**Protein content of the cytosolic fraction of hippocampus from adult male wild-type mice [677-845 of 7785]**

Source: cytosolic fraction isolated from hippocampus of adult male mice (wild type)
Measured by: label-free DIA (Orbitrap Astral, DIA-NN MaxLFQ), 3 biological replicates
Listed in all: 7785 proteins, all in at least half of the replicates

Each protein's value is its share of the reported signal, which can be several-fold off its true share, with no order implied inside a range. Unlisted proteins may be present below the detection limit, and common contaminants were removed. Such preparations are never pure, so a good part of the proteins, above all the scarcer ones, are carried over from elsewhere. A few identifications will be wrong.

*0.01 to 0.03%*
{"Gene": "Abi2", "Description": "Abl interactor 2", "Usual location": "cell projection and lamellipodium"}
{"Gene": "Abracl", "Description": "Costars family protein ABRACL", "Usual location": ""}
{"Gene": "Acat1", "Description": "Acetyl-CoA acetyltransferase, mitochondrial", "Usual location": "mitochondrion"}
{"Gene": "Acly", "Description": "ATP-citrate synthase", "Usual location": "cytoplasm and cytosol"}
{"Gene": "Aco1", "Description": "Cytoplasmic aconitate hydratase", "Usual location": "cytoplasm and cytosol"}
{"Gene": "Actr3b", "Description": "Actin-related protein 3B", "Usual location": "cytoplasm and cytoskeleton"}
{"Gene": "Adap1", "Description": "", "Usual location": ""}
{"Gene": "Agap3", "Description": "Arf-GAP with GTPase, ANK repeat and PH domain-containing protein 3", "Usual location": "cytoplasm"}
{"Gene": "Akr1b10", "Description": "", "Usual location": ""}
{"Gene": "Akr7a2", "Description": "Aflatoxin B1 aldehyde reductase member 2", "Usual location": "mitochondrion and Golgi"}
{"Gene": "Akt1", "Description": "RAC-alpha serine/threonine-protein kinase", "Usual location": "cytoplasm and nucleus"}
{"Gene": "Amt", "Description": "Aminomethyltransferase, mitochondrial", "Usual location": "mitochondrion"}
{"Gene": "Anapc1", "Description": "Anaphase-promoting complex subunit 1", "Usual location": ""}
{"Gene": "Ap1g1", "Description": "AP-1 complex subunit gamma-1", "Usual location": "Golgi and cytoplasmic vesicle"}
{"Gene": "Ap3b2", "Description": "AP-3 complex subunit beta-2", "Usual location": "cytoplasmic vesicle and clathrin-coated vesicle membrane"}
{"Gene": "Ap3d1", "Description": "AP-3 complex subunit delta-1", "Usual location": "cytoplasm and Golgi"}
{"Gene": "Arf4", "Description": "ADP-ribosylation factor 4", "Usual location": "Golgi and membrane"}
{"Gene": "Ass1", "Description": "Argininosuccinate synthase", "Usual location": "cytoplasm and cytosol"}
{"Gene": "Atic", "Description": "Bifunctional purine biosynthesis protein ATIC", "Usual location": "cytoplasm and cytosol"}
{"Gene": "Atl1", "Description": "Atlastin-1", "Usual location": "endoplasmic reticulum and Golgi"}
{"Gene": "Atp1b2", "Description": "Sodium/potassium-transporting ATPase subunit beta-2", "Usual location": "cell membrane"}
{"Gene": "Atp8a1", "Description": "Phospholipid-transporting ATPase IA", "Usual location": "cytoplasmic vesicle and secretory vesicle"}
{"Gene": "Atxn10", "Description": "Ataxin-10", "Usual location": "cytoplasm and perinuclear region"}
{"Gene": "Cadm3", "Description": "Cell adhesion molecule 3", "Usual location": "cell membrane and cell junction"}
{"Gene": "Camk1d", "Description": "Calcium/calmodulin-dependent protein kinase type 1D", "Usual location": "cytoplasm and nucleus"}
{"Gene": "Clasp2", "Description": "CLIP-associating protein 2", "Usual location": "cytoplasm and cytoskeleton"}
{"Gene": "Cops4", "Description": "COP9 signalosome complex subunit 4", "Usual location": "cytoplasm and nucleus"}
{"Gene": "Cops5", "Description": "COP9 signalosome complex subunit 5", "Usual location": "cytoplasm and cytosol"}
{"Gene": "Cops6", "Description": "COP9 signalosome complex subunit 6", "Usual location": "cytoplasm and nucleus"}
{"Gene": "Cops7a", "Description": "COP9 signalosome complex subunit 7a", "Usual location": "cytoplasm and nucleus"}
{"Gene": "Cpe", "Description": "Carboxypeptidase E", "Usual location": "cytoplasmic vesicle and secretory vesicle"}
{"Gene": "Ctsd", "Description": "Cathepsin D", "Usual location": "lysosome and melanosome"}
{"Gene": "Cul4b", "Description": "Cullin-4B", "Usual location": "cytoplasm and nucleus"}
{"Gene": "Cyria", "Description": "CYFIP-related Rac1 interactor A", "Usual location": "membrane"}
{"Gene": "Dcps", "Description": "m7GpppX diphosphatase", "Usual location": "cytoplasm and nucleus"}
{"Gene": "Dctn1", "Description": "Dynactin subunit 1", "Usual location": "cytoplasm and cytoskeleton"}
{"Gene": "Dctn2", "Description": "Dynactin subunit 2", "Usual location": "cytoplasm and cytoskeleton"}
{"Gene": "Ddb1", "Description": "DNA damage-binding protein 1", "Usual location": "cytoplasm and nucleus"}
{"Gene": "Ddx1", "Description": "ATP-dependent RNA helicase DDX1", "Usual location": "nucleus and cytoplasm"}
{"Gene": "Ddx5", "Description": "Probable ATP-dependent RNA helicase DDX5", "Usual location": "nucleus and nucleolus"}
{"Gene": "Dgkg", "Description": "Diacylglycerol kinase gamma", "Usual location": "membrane and cytoplasm"}
{"Gene": "Dlg2", "Description": "Disks large homolog 2", "Usual location": "cell membrane and postsynaptic density"}
{"Gene": "Dnajc6", "Description": "Auxilin", "Usual location": "cytoplasmic vesicle and clathrin-coated vesicle"}
{"Gene": "Dtd1", "Description": "D-aminoacyl-tRNA deacylase 1", "Usual location": "nucleus and cytoplasm"}
{"Gene": "Ehd1", "Description": "EH domain-containing protein 1", "Usual location": "recycling endosome membrane and early endosome membrane"}
{"Gene": "Ehd3", "Description": "EH domain-containing protein 3", "Usual location": "recycling endosome membrane and cell membrane"}
{"Gene": "Eif3m", "Description": "Eukaryotic translation initiation factor 3 subunit M", "Usual location": "cytoplasm"}
{"Gene": "Eif4g3", "Description": "Eukaryotic translation initiation factor 4 gamma 3", "Usual location": ""}
{"Gene": "Eif4h", "Description": "Eukaryotic translation initiation factor 4H", "Usual location": "cytoplasm and perinuclear region"}
{"Gene": "Elob", "Description": "Elongin-B", "Usual location": "nucleus"}
{"Gene": "Epb41l2", "Description": "Band 4.1-like protein 2", "Usual location": "cytoplasm and cytoskeleton"}
{"Gene": "Erc1", "Description": "ELKS/Rab6-interacting/CAST family member 1", "Usual location": "cytoplasm and cytoskeleton"}
{"Gene": "Ezr", "Description": "Ezrin", "Usual location": "apical cell membrane and cell projection"}
{"Gene": "Fabp7", "Description": "Fatty acid-binding protein, brain", "Usual location": "cytoplasm"}
{"Gene": "Fkbp4", "Description": "Peptidyl-prolyl cis-trans isomerase FKBP4", "Usual location": "cytoplasm and cytosol"}
{"Gene": "G3bp2", "Description": "Ras GTPase-activating protein-binding protein 2", "Usual location": "cytoplasm and stress granule"}
{"Gene": "Gad1", "Description": "Glutamate decarboxylase 1", "Usual location": ""}
{"Gene": "Glg1", "Description": "Golgi apparatus protein 1", "Usual location": "cell membrane and Golgi"}
{"Gene": "Glrx3", "Description": "Glutaredoxin-3", "Usual location": "cytoplasm and cytosol"}
{"Gene": "Gls", "Description": "Glutaminase kidney isoform, mitochondrial", "Usual location": "mitochondrion and cytoplasm"}
{"Gene": "Gmps", "Description": "GMP synthase [glutamine-hydrolyzing]", "Usual location": "cytoplasm and cytosol"}
{"Gene": "Gna11", "Description": "Guanine nucleotide-binding protein subunit alpha-11", "Usual location": "cell membrane and cytoplasm"}
{"Gene": "Gnai1", "Description": "Guanine nucleotide-binding protein G(i) subunit alpha-1", "Usual location": "nucleus and cytoplasm"}
{"Gene": "Gnb4", "Description": "Guanine nucleotide-binding protein subunit beta-4", "Usual location": ""}
{"Gene": "Gnl1", "Description": "Guanine nucleotide-binding protein-like 1", "Usual location": ""}
{"Gene": "Gps1", "Description": "COP9 signalosome complex subunit 1", "Usual location": "cytoplasm and nucleus"}
{"Gene": "Gsto1", "Description": "Glutathione S-transferase omega-1", "Usual location": "cytoplasm and cytosol"}
{"Gene": "H2ax", "Description": "Histone H2AX", "Usual location": "nucleus and chromosome"}
{"Gene": "Hagh", "Description": "Hydroxyacylglutathione hydrolase, mitochondrial", "Usual location": "mitochondrion and cytoplasm"}
{"Gene": "Hdgf", "Description": "Hepatoma-derived growth factor", "Usual location": "nucleus and cytoplasm"}
{"Gene": "Hexb", "Description": "Beta-hexosaminidase subunit beta", "Usual location": "lysosome and cytoplasmic vesicle"}
{"Gene": "Hnrnpa0", "Description": "Heterogeneous nuclear ribonucleoprotein A0", "Usual location": "nucleus"}
{"Gene": "Hnrnpa2b1", "Description": "Heterogeneous nuclear ribonucleoproteins A2/B1", "Usual location": "nucleus and nucleoplasm"}
{"Gene": "Hnrnph1", "Description": "Heterogeneous nuclear ribonucleoprotein H", "Usual location": "nucleus and nucleoplasm"}
{"Gene": "Idh3g", "Description": "Isocitrate dehydrogenase [NAD] subunit gamma 1, mitochondrial", "Usual location": "mitochondrion"}
{"Gene": "Ipo5", "Description": "Importin-5", "Usual location": "cytoplasm and nucleus"}
{"Gene": "Kars1", "Description": "Lysine--tRNA ligase", "Usual location": "cytoplasm and cytosol"}
{"Gene": "Kbtbd11", "Description": "Kelch repeat and BTB domain-containing protein 11", "Usual location": ""}
{"Gene": "Lancl1", "Description": "Glutathione S-transferase LANCL1", "Usual location": "cytoplasm and cell membrane"}
{"Gene": "Lars1", "Description": "Leucine--tRNA ligase, cytoplasmic", "Usual location": "cytoplasm"}
{"Gene": "Lasp1", "Description": "LIM and SH3 domain protein 1", "Usual location": "cytoplasm and cell cortex"}
{"Gene": "Map2k4", "Description": "Dual specificity mitogen-activated protein kinase kinase 4", "Usual location": "cytoplasm and nucleus"}
{"Gene": "Mms19", "Description": "MMS19 nucleotide excision repair protein homolog", "Usual location": "nucleus and cytoplasm"}
{"Gene": "Myo5a", "Description": "Unconventional myosin-Va", "Usual location": ""}
{"Gene": "Nbea", "Description": "Neurobeachin", "Usual location": "membrane and endomembrane system"}
{"Gene": "Ndrg3", "Description": "Protein NDRG3", "Usual location": ""}
{"Gene": "Ndrg4", "Description": "Protein NDRG4", "Usual location": "cytoplasm and cytosol"}
{"Gene": "Negr1", "Description": "Neuronal growth regulator 1", "Usual location": "cell membrane"}
{"Gene": "Nmd3", "Description": "60S ribosomal export protein NMD3", "Usual location": "cytoplasm and nucleus"}
{"Gene": "Nsfl1c", "Description": "NSFL1 cofactor p47", "Usual location": "nucleus and Golgi"}
{"Gene": "Ntm", "Description": "Neurotrimin", "Usual location": "cell membrane"}
{"Gene": "Nudc", "Description": "Nuclear migration protein nudC", "Usual location": "cytoplasm and cytoskeleton"}
{"Gene": "Nutf2", "Description": "Nuclear transport factor 2", "Usual location": "cytoplasm and cytosol"}
{"Gene": "Ogdh", "Description": "2-oxoglutarate dehydrogenase complex component E1", "Usual location": "mitochondrion and nucleus"}
{"Gene": "Opcml", "Description": "", "Usual location": ""}
{"Gene": "Osbp", "Description": "Oxysterol-binding protein 1", "Usual location": "cytoplasm and cytosol"}
{"Gene": "Pabpc4", "Description": "", "Usual location": ""}
{"Gene": "Pacs1", "Description": "Phosphofurin acidic cluster sorting protein 1", "Usual location": "Golgi"}
{"Gene": "Pde1b", "Description": "Dual specificity calcium/calmodulin-dependent 3',5'-cyclic nucleotide phosphodiesterase 1B", "Usual location": "cytoplasm and cytosol"}
{"Gene": "Pgd", "Description": "6-phosphogluconate dehydrogenase, decarboxylating", "Usual location": "cytoplasm"}
{"Gene": "Pgls", "Description": "6-phosphogluconolactonase", "Usual location": "cytoplasm"}
{"Gene": "Pip4k2b", "Description": "Phosphatidylinositol 5-phosphate 4-kinase type-2 beta", "Usual location": "endoplasmic reticulum and cell membrane"}
{"Gene": "Pip4k2c", "Description": "Phosphatidylinositol 5-phosphate 4-kinase type-2 gamma", "Usual location": "endoplasmic reticulum and cytoplasm"}
{"Gene": "Plpbp", "Description": "Pyridoxal phosphate homeostasis protein", "Usual location": ""}
{"Gene": "Prkar1a", "Description": "cAMP-dependent protein kinase type I-alpha regulatory subunit", "Usual location": "cell membrane"}
{"Gene": "Prkar2a", "Description": "cAMP-dependent protein kinase type II-alpha regulatory subunit", "Usual location": "cytoplasm and cell membrane"}
{"Gene": "Prkca", "Description": "Protein kinase C alpha type", "Usual location": "cytoplasm and cell membrane"}
{"Gene": "Prnp", "Description": "Major prion protein", "Usual location": "cell membrane and Golgi"}
{"Gene": "Prpsap2", "Description": "Phosphoribosyl pyrophosphate synthase-associated protein 2", "Usual location": ""}
{"Gene": "Psmb7", "Description": "Proteasome subunit beta type-7", "Usual location": "cytoplasm and nucleus"}
{"Gene": "Psmc3", "Description": "26S proteasome regulatory subunit 6A", "Usual location": "cytoplasm and nucleus"}
{"Gene": "Psmd1", "Description": "26S proteasome non-ATPase regulatory subunit 1", "Usual location": ""}
{"Gene": "Psmd11", "Description": "26S proteasome non-ATPase regulatory subunit 11", "Usual location": ""}
{"Gene": "Psmd14", "Description": "26S proteasome non-ATPase regulatory subunit 14", "Usual location": ""}
{"Gene": "Psmd6", "Description": "26S proteasome non-ATPase regulatory subunit 6", "Usual location": ""}
{"Gene": "Psmd8", "Description": "26S proteasome non-ATPase regulatory subunit 8", "Usual location": ""}
{"Gene": "Ptgds", "Description": "Prostaglandin-H2 D-isomerase", "Usual location": "rough endoplasmic reticulum and nucleus"}
{"Gene": "Ptpn11", "Description": "Tyrosine-protein phosphatase non-receptor type 11", "Usual location": "cytoplasm"}
{"Gene": "Pygm", "Description": "Glycogen phosphorylase, muscle form", "Usual location": ""}
{"Gene": "Rab1b", "Description": "Ras-related protein Rab-1B", "Usual location": "cytoplasm and membrane"}
{"Gene": "Rab5b", "Description": "Ras-related protein Rab-5B", "Usual location": "cell membrane and early endosome membrane"}
{"Gene": "Rab6b", "Description": "Ras-related protein Rab-6B", "Usual location": "Golgi and endoplasmic reticulum"}
{"Gene": "Rabep1", "Description": "Rab GTPase-binding effector protein 1", "Usual location": "cytoplasm and early endosome"}
{"Gene": "Rasal1", "Description": "RasGAP-activating-like protein 1", "Usual location": ""}
{"Gene": "Rhoa", "Description": "Transforming protein RhoA", "Usual location": "cell membrane and cytoplasm"}
{"Gene": "Rnmt", "Description": "mRNA cap guanine-N(7) methyltransferase", "Usual location": "nucleus"}
{"Gene": "Rock2", "Description": "Rho-associated protein kinase 2", "Usual location": "cytoplasm and cell membrane"}
{"Gene": "Rph3a", "Description": "Rabphilin-3A", "Usual location": "cytoplasmic vesicle and secretory vesicle"}
{"Gene": "Rpl10", "Description": "Large ribosomal subunit protein uL16", "Usual location": "cytoplasm"}
{"Gene": "Rpl17", "Description": "Large ribosomal subunit protein uL22", "Usual location": "cytoplasm"}
{"Gene": "Rpl18a", "Description": "Large ribosomal subunit protein eL20", "Usual location": "cytoplasm"}
{"Gene": "Rpl19", "Description": "Large ribosomal subunit protein eL19", "Usual location": "cytoplasm"}
{"Gene": "Rpl26", "Description": "Large ribosomal subunit protein uL24", "Usual location": "cytoplasm"}
{"Gene": "Rps17", "Description": "Small ribosomal subunit protein eS17", "Usual location": "cytoplasm and nucleus"}
{"Gene": "Rtcb", "Description": "RNA-splicing ligase RtcB homolog", "Usual location": "nucleus and cytoplasm"}
{"Gene": "Rufy3", "Description": "Protein RUFY3", "Usual location": "cytoplasm and endomembrane system"}
{"Gene": "S100a1", "Description": "Protein S100-A1", "Usual location": "cytoplasm and sarcoplasmic reticulum"}
{"Gene": "Sae1", "Description": "SUMO-activating enzyme subunit 1", "Usual location": "nucleus"}
{"Gene": "Sar1b", "Description": "Small COPII coat GTPase SAR1B", "Usual location": "endoplasmic reticulum and Golgi"}
{"Gene": "Sec23ip", "Description": "SEC23-interacting protein", "Usual location": "cytoplasmic vesicle and copii-coated vesicle membrane"}
{"Gene": "Sirt2", "Description": "NAD-dependent protein deacetylase sirtuin-2", "Usual location": "nucleus and cytoplasm"}
{"Gene": "Slc8a2", "Description": "Sodium/calcium exchanger 2", "Usual location": "cell membrane and basolateral cell membrane"}
{"Gene": "Sms", "Description": "Spermine synthase", "Usual location": ""}
{"Gene": "Snx1", "Description": "Sorting nexin-1", "Usual location": "endosome membrane and Golgi"}
{"Gene": "Strap", "Description": "Serine-threonine kinase receptor-associated protein", "Usual location": "cytoplasm and nucleus"}
{"Gene": "Strn", "Description": "Striatin", "Usual location": "cytoplasm and membrane"}
{"Gene": "Stx1a", "Description": "Syntaxin-1A", "Usual location": "cytoplasmic vesicle and secretory vesicle"}
{"Gene": "Sub1", "Description": "Activated RNA polymerase II transcriptional coactivator p15", "Usual location": "nucleus"}
{"Gene": "Sult4a1", "Description": "Sulfotransferase 4A1", "Usual location": "cytoplasm"}
{"Gene": "Syngap1", "Description": "Ras/Rap GTPase-activating protein SynGAP", "Usual location": "membrane and synapse"}
{"Gene": "Synpr", "Description": "Synaptoporin", "Usual location": "cytoplasmic vesicle and secretory vesicle"}
{"Gene": "Tf", "Description": "Serotransferrin", "Usual location": "secreted"}
{"Gene": "Tnpo2", "Description": "Transportin-2", "Usual location": "cytoplasm and nucleus"}
{"Gene": "Tollip", "Description": "Toll-interacting protein", "Usual location": "cytoplasm and endosome"}
{"Gene": "Tpr", "Description": "Nucleoprotein TPR", "Usual location": "nucleus and nuclear pore complex"}
{"Gene": "Tpt1", "Description": "Translationally-controlled tumor protein", "Usual location": "cytoplasm"}
{"Gene": "Trappc8", "Description": "", "Usual location": ""}
{"Gene": "Trim2", "Description": "Tripartite motif-containing protein 2", "Usual location": "cytoplasm"}
{"Gene": "Twf2", "Description": "Twinfilin-2", "Usual location": "cytoplasm and cytoskeleton"}
{"Gene": "Ube2k", "Description": "Ubiquitin-conjugating enzyme E2 K", "Usual location": "cytoplasm"}
{"Gene": "Ube2v1", "Description": "Ubiquitin-conjugating enzyme E2 variant 1", "Usual location": "nucleus"}
{"Gene": "Uchl3", "Description": "Ubiquitin carboxyl-terminal hydrolase isozyme L3", "Usual location": "cytoplasm"}
{"Gene": "Vapa", "Description": "Vesicle-associated membrane protein-associated protein A", "Usual location": "endoplasmic reticulum and cell membrane"}
{"Gene": "Vcpip1", "Description": "Deubiquitinating protein VCPIP1", "Usual location": "nucleus and cytoplasm"}
{"Gene": "Vps26b", "Description": "Vacuolar protein sorting-associated protein 26B", "Usual location": "cytoplasm and membrane"}
{"Gene": "Wdr7", "Description": "WD repeat-containing protein 7", "Usual location": ""}
{"Gene": "Xpnpep1", "Description": "Xaa-Pro aminopeptidase 1", "Usual location": "cytoplasm and cytosol"}
{"Gene": "Xpo1", "Description": "Exportin-1", "Usual location": "cytoplasm and nucleus"}
{"Gene": "Yars1", "Description": "Tyrosine--tRNA ligase, cytoplasmic", "Usual location": "cytoplasm and nucleus"}